Pseudomonas aeruginosa PA5546 – Polyketide synthase-like methyltransferase domain-containing protein

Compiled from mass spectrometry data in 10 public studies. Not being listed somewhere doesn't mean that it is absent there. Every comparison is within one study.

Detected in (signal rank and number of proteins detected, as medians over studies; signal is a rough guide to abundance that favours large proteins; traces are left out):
cultured cells | #1100 of 3300 (7 studies, 560 to 2400)
cultured cells (Pseudomonas aeruginosa with Pseudomonas phage WCHPA-P1) | #1600 of 3400 (1 study)
cultured cells (Pseudomonas aeruginosa with Pseudomonas phage phiKZ) | #1800 of 3000 (2 studies, 1600 to 2100)

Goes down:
Pseudomonas aeruginosa clinical isolate LESB58 grown in cation-adjusted Mueller-Hinton broth; piperacillin (4 h) vs untreated 4 h control: 1.6x (n=4)
Pseudomonas aeruginosa cultured in LB medium to early stationary phase; oxaborole-resistant mutant 10 vs wild type: 1.6x (n=4)

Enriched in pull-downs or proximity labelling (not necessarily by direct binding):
probe-labelled, biotin-enriched proteins from Pseudomonas aeruginosa PAO1 cells; heme probe IW02 vs DMSO: 2.1x (n=4)